## SCCPDH (Saccharopine dehydrogenase (putative)) in Felis catus

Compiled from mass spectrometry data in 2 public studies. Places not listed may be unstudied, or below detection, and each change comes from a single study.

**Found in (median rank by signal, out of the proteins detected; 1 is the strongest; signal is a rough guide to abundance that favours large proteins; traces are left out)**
- oocytes | rank 240 of 3200 (1 study)
- skeletal muscle | rank 320 of 2100 (1 study)
- connective tissue | rank 480 of 1800 (1 study)